Autophagy-related protein 8f (ATG8F) in Arabidopsis thaliana

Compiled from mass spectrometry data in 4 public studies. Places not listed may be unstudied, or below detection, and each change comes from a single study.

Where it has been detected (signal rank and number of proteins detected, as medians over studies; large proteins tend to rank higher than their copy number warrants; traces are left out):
cell suspension culture [#2400 of 4800 (1 study)]
whole plant [#3300 of 8400 (2 studies, 2000 to 4700)]
seed [#4800 of 7800 (1 study)]

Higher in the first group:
carbon starvation vs control with carbon, in atg5 knockout, in Arabidopsis thaliana plants: 2.9× (n=4)
carbon starvation vs control with carbon, in atg7 knockout, in Arabidopsis thaliana plants: 5.1× (n=4)